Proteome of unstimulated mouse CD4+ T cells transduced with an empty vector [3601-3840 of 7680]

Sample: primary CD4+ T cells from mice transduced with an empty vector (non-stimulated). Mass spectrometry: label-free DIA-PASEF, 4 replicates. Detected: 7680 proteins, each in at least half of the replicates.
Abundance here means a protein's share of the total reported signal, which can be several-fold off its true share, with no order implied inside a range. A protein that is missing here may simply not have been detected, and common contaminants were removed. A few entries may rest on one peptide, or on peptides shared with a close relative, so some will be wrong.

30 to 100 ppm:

| Gene | Protein |
| --- | --- |
| 8030462N17Rik | RIKEN cDNA 8030462N17 gene |
| Abcc1 | Multidrug resistance-associated protein 1 |
| Acox3 | Peroxisomal acyl-coenzyme A oxidase 3 |
| Acsf3 | Malonate--CoA ligase ACSF3, mitochondrial |
| Acss2 | Acetyl-coenzyme A synthetase, cytoplasmic |
| Ado | 2-aminoethanethiol dioxygenase |
| Afg2a | ATPase family gene 2 protein homolog A |
| Agap3 | Arf-GAP with GTPase, ANK repeat and PH domain-containing protein 3 |
| Akt1 | RAC-alpha serine/threonine-protein kinase |
| Antkmt | Adenine nucleotide translocase lysine N-methyltransferase |
| Arl2bp | ADP-ribosylation factor-like protein 2-binding protein |
| Atp2b4 | Plasma membrane calcium-transporting ATPase 4 |
| Bcl2 | Apoptosis regulator Bcl-2 |
| Bptf | Bromodomain PHD finger transcription factor |
| Bud23 | 18S rRNA (guanine-N(7))-methyltransferase |
| Card11 | Caspase recruitment domain-containing protein 11 |
| Casp2 | Caspase-2 |
| Cd200 | OX-2 membrane glycoprotein |
| Cdc45 | Cell division control protein 45 homolog |
| Cenph | Centromere protein H |
| Cenpq | Centromere protein Q |
| Cep170 | Centrosomal protein of 170 kDa |
| Cep43 | Centrosomal protein 43 |
| Cers4 | Ceramide synthase 4 |
| Chd1 | Chromodomain-helicase-DNA-binding protein 1 |
| Chd8 | Chromodomain-helicase-DNA-binding protein 8 |
| Chmp5 | Charged multivesicular body protein 5 |
| Cilp | Cartilage intermediate layer protein 1 |
| Cmah | Cytidine monophosphate-N-acetylneuraminic acid hydroxylase |
| Cnn3 | Calponin-3 |
| Cnot10 | CCR4-NOT transcription complex subunit 10 |
| Cog6 | Conserved oligomeric Golgi complex subunit 6 |
| Cxcr3 | C-X-C chemokine receptor type 3 |
| Dcp1a | mRNA-decapping enzyme 1A |
| Dctn6 | Dynactin subunit 6 |
| Dcun1d2 | DCN1-like protein 2 |
| Ddx54 | ATP-dependent RNA helicase DDX54 |
| Degs1 | Sphingolipid delta(4)-desaturase DES1 |
| Dnaaf5 | Dynein axonemal assembly factor 5 |
| Dnajc17 | DnaJ homolog subfamily C member 17 |
| Dnajc24 | DnaJ homolog subfamily C member 24 |
| Dnajc5 | DnaJ homolog subfamily C member 5 |
| Dpagt1 | UDP-N-acetylglucosamine--dolichyl-phosphate N-acetylglucosaminephosphotransferase |
| Dpcd | Protein DPCD |
| Dtx3l | E3 ubiquitin-protein ligase DTX3L |
| Eci2 | Enoyl-CoA delta isomerase 2 |
| Ehmt1 | Histone-lysine N-methyltransferase EHMT1 |
| Elf2 | ETS-related transcription factor Elf-2 |
| Elp6 | Elongator complex protein 6 |
| Emc6 | ER membrane protein complex subunit 6 |
| Fam114a2 | Protein FAM114A2 |
| Fam177a1 | Protein FAM177A1 |
| Fhod1 | FH1/FH2 domain-containing protein 1 |
| Fkbp15 | FK506-binding protein 15 |
| Flnb | Filamin-B |
| Foxj2 | Forkhead box protein J2 |
| Fsaf1 | 40S small subunit processome assembly factor 1 |
| Gabpb1 | GA-binding protein subunit beta-1 |
| Gbp3 | Guanylate-binding protein 3 |
| Gcfc2 | Intron Large complex component GCFC2 |
| Ggh | Gamma-glutamyl hydrolase |
| Gipc1 | PDZ domain-containing protein GIPC1 |
| Gk | Glycerol kinase |
| Gla | Alpha-galactosidase A |
| Golga5 | Golgin subfamily A member 5 |
| Golga7 | Golgin subfamily A member 7 |
| Golgb1 | Golgi autoantigen, golgin subfamily b, macrogolgin 1 |
| Gphn | Gephyrin |
| Gpr171 | G-protein coupled receptor 171 |
| Gpx7 | Glutathione peroxidase 7 |
| Gtf3c2 | General transcription factor IIIC, polypeptide 2, beta |
| Haus4 | HAUS augmin-like complex subunit 4 |
| Haus6 | HAUS augmin-like complex, subunit 6 |
| Hdac3 | Histone deacetylase 3 |
| Helz2 | 3'-5' exoribonuclease HELZ2 |
| Herc1 | HECT and RLD domain containing E3 ubiquitin protein ligase family member 1 |
| Hexim1 | Protein HEXIM1 |
| Hgh1 | Protein HGH1 homolog |
| Hira | Protein HIRA |
| Hmg20a | High mobility group protein 20A |
| Hscb | Iron-sulfur cluster co-chaperone protein HscB |
| Hspbap1 | HSPB1-associated protein 1 |
| Iap | IgE-binding protein |
| Icam1 | Intercellular adhesion molecule 1 |
| Ing4 | Inhibitor of growth protein 4 |
| Ints12 | Integrator complex subunit 12 |
| Ints5 | Integrator complex subunit 5 |
| Irf2bp1 | Interferon regulatory factor 2-binding protein 1 |
| Isoc2a | Isochorismatase domain-containing protein 2A |
| Itga4 | Integrin alpha-4 |
| Itgb6 | Integrin beta-6 |
| Kcmf1 | E3 ubiquitin-protein ligase KCMF1 |
| Kdm2a | Lysine (K)-specific demethylase 2A |
| Kti12 | Protein KTI12 homolog |
| L3mbtl3 | Lethal(3)malignant brain tumor-like protein 3 |
| Lamtor1 | Ragulator complex protein LAMTOR1 |
| Limd1 | LIM domain-containing protein 1 |
| Llph | Protein LLP homolog |
| Lpcat1 | Lysophosphatidylcholine acyltransferase 1 |
| Man2b2 | Epididymis-specific alpha-mannosidase |
| Marcks | Myristoylated alanine-rich C-kinase substrate |
| Mccc1 | Methylcrotonoyl-CoA carboxylase subunit alpha, mitochondrial |
| Meaf6 | Chromatin modification-related protein MEAF6 |
| Med12 | Mediator of RNA polymerase II transcription subunit 12 |
| Med23 | Mediator of RNA polymerase II transcription subunit 23 |
| Mef2d | Myocyte enhancer factor 2D |
| Mia2 | MIA SH3 domain ER export factor 2 |
| Mif4gd | MIF4G domain-containing protein |
| Mitd1 | MIT domain-containing protein 1 |
| Mrpl14 | Large ribosomal subunit protein uL14m |
| Mrpl20 | Large ribosomal subunit protein bL20m |
| Mrpl32 | Large ribosomal subunit protein bL32m |
| Mrpl33 | Large ribosomal subunit protein bL33m |
| Mrpl54 | Large ribosomal subunit protein mL54 |
| Mrps12 | Small ribosomal subunit protein uS12m |
| Msto1 | Protein misato homolog 1 |
| Mtf2 | Metal-response element-binding transcription factor 2 |
| Mtif2 | Translation initiation factor IF-2, mitochondrial |
| Mtpap | Poly(A) RNA polymerase, mitochondrial |
| Myo1f | Myosin IF |
| Naa40 | N-alpha-acetyltransferase 40 |
| Nanp | N-acylneuraminate-9-phosphatase |
| Ndufb6 | NADH dehydrogenase [ubiquinone] 1 beta subcomplex subunit 6 |
| Ndufb8 | NADH dehydrogenase [ubiquinone] 1 beta subcomplex subunit 8, mitochondrial |
| Nelfcd | Negative elongation factor D |
| Nfyb | Nuclear transcription factor Y subunit beta |
| Nhlrc2 | NHL repeat-containing protein 2 |
| Nisch | Nischarin |
| Nmt2 | Glycylpeptide N-tetradecanoyltransferase 2 |
| Noc3l | Nucleolar complex protein 3 homolog |
| Nol12 | Nucleolar protein 12 |
| Npc1 | NPC intracellular cholesterol transporter 1 |
| Nr3c1 | Glucocorticoid receptor |
| Nsrp1 | Nuclear speckle splicing regulatory protein 1 |
| Ntan1 | Protein N-terminal asparagine amidohydrolase |
| Nubp1 | Cytosolic Fe-S cluster assembly factor NUBP1 |
| Nudcd3 | NudC domain-containing protein 3 |
| Nudt14 | Uridine diphosphate glucose pyrophosphatase NUDT14 |
| Odr4 | Protein odr-4 homolog |
| Orc1 | Origin recognition complex subunit 1 |
| Papss1 | Bifunctional 3'-phosphoadenosine 5'-phosphosulfate synthase 1 |
| Pc | Pyruvate carboxylase, mitochondrial |
| Pdcl | Phosducin-like protein |
| Pde3b | cGMP-inhibited 3',5'-cyclic phosphodiesterase 3B |
| Pdxdc1 | Pyridoxal-dependent decarboxylase domain-containing protein 1 |
| Phip | PH-interacting protein |
| Pip4p1 | Type 1 phosphatidylinositol 4,5-bisphosphate 4-phosphatase |
| Pou2f1 | POU domain protein |
| Prcp | Lysosomal Pro-X carboxypeptidase |
| Pros1 | Vitamin K-dependent protein S |
| Prpf18 | Pre-mRNA-splicing factor 18 |
| Prpf39 | Pre-mRNA processing factor 39 |
| Prr14 | Proline-rich protein 14 |
| Prrc2b | Proline-rich coiled-coil 2B |
| Ptcd2 | Pentatricopeptide repeat-containing protein 2, mitochondrial |
| Ptpn12 | Tyrosine-protein phosphatase non-receptor type 12 |
| Ptrh2 | Peptidyl-tRNA hydrolase 2, mitochondrial |
| Rabggtb | Geranylgeranyl transferase type-2 subunit beta |
| Rad18 | E3 ubiquitin-protein ligase RAD18 |
| Raf1 | RAF proto-oncogene serine/threonine-protein kinase |
| Ranbp10 | Ran-binding protein 10 |
| Rasa1 | RAS p21 protein activator 1 |
| Rb1 | Retinoblastoma-associated protein |
| Rbck1 | RanBP-type and C3HC4-type zinc finger-containing protein 1 |
| Rbms1 | RNA binding motif, single stranded interacting protein 1 |
| Reep4 | Receptor expression-enhancing protein 4 |
| Retreg3 | Reticulophagy regulator 3 |
| Rgs14 | Regulator of G-protein signaling 14 |
| Rheb | GTP-binding protein Rheb |
| Ric8a | Chaperone Ric-8A |
| Ring1 | E3 ubiquitin-protein ligase RING1 |
| Riox1 | Ribosomal oxygenase 1 |
| rp9 | Retinitis pigmentosa 9 protein homolog |
| S100a11 | Protein S100-A11 |
| Saraf | Store-operated calcium entry-associated regulatory factor |
| Sbf1 | Myotubularin-related protein 5 |
| Scaf1 | Splicing factor, arginine/serine-rich 19 |
| Scnm1 | Sodium channel modifier 1 |
| Sdad1 | Protein SDA1 homolog |
| Sec16a | Protein transport protein Sec16A |
| Sel1l | Protein sel-1 homolog 1 |
| Senp1 | Sentrin-specific protease 1 |
| Sh3glb2 | Endophilin-B2 |
| Siae | Sialate O-acetylesterase |
| Sirt7 | NAD-dependent protein deacetylase sirtuin-7 |
| Slamf6 | SLAM family member 6 |
| Slbp | Histone RNA hairpin-binding protein |
| Smarca2 | SWI/SNF-related matrix-associated actin-dependent regulator of chromatin subfamily A member 2 |
| Smg8 | Nonsense-mediated mRNA decay factor SMG8 |
| Smim8 | Small integral membrane protein 8 |
| Snx20 | Sorting nexin 20 |
| Sp2 | Transcription factor Sp2 |
| Spc25 | Kinetochore protein Spc25 |
| Sppl2a | Signal peptide peptidase-like 2A |
| Sptlc2 | Serine palmitoyltransferase 2 |
| Sqstm1 | Sequestosome-1 |
| Steep1 | STING ER exit protein |
| Strbp | Spermatid perinuclear RNA-binding protein |
| Stx12 | Syntaxin-12 |
| Supv3l1 | ATP-dependent RNA helicase SUPV3L1, mitochondrial |
| Surf2 | Surfeit locus protein 2 |
| Syf2 | Pre-mRNA-splicing factor SYF2 |
| Synj1 | phosphoinositide 5-phosphatase |
| Szrd1 | SUZ RNA-binding domain-containing |
| Tbp | TATA-box-binding protein |
| Terf1 | Telomeric repeat-binding factor 1 |
| Thg1l | Probable tRNA(His) guanylyltransferase |
| Tigar | Fructose-2,6-bisphosphatase TIGAR |
| Timm29 | Mitochondrial import inner membrane translocase subunit Tim29 |
| Tkfc | Triokinase/FMN cyclase |
| Tle5 | TLE family member 5 |
| Tm9sf1 | Transmembrane 9 superfamily member 1 |
| Tma16 | Translation machinery-associated protein 16 |
| Tmem11 | Transmembrane protein 11, mitochondrial |
| Tmem192 | Transmembrane protein 192 |
| Tmem209 | Transmembrane protein 209 |
| Tmx4 | Thioredoxin-related transmembrane protein 4 |
| Trim14 | Tripartite motif-containing protein 14 |
| Trim34a | E3 ubiquitin-protein ligase TRIM34A |
| Trp53i11 | Tumor protein p53-inducible protein 11 |
| Trpv2 | Transient receptor potential cation channel subfamily V member 2 |
| Ttc27 | Tetratricopeptide repeat protein 27 |
| Ttc39b | Tetratricopeptide repeat protein 39B |
| Ttc7a | Tetratricopeptide repeat protein 7A |
| Ttf2 | Transcription termination factor 2 |
| Txnip | Thioredoxin-interacting protein |
| Ubr2 | E3 ubiquitin-protein ligase UBR2 |
| Upf2 | Regulator of nonsense transcripts 2 |
| Usp10 | Ubiquitin carboxyl-terminal hydrolase 10 |
| Usp19 | Ubiquitin carboxyl-terminal hydrolase 19 |
| Vps16 | Vacuolar protein sorting-associated protein 16 homolog |
| Vps33a | Vacuolar protein sorting-associated protein 33A |
| Vps37b | Vacuolar protein sorting-associated protein 37B |
| Wdr37 | WD repeat-containing protein 37 |
| Wdr44 | WD repeat-containing protein 44 |
| Wdr70 | WD repeat domain 70 |
| Yipf4 | Protein YIPF4 |
| Ythdf1 | YTH domain-containing family protein 1 |
| Zmym4 | Zinc finger MYM-type protein 4 |
| Znf771 | Zinc finger protein 771 |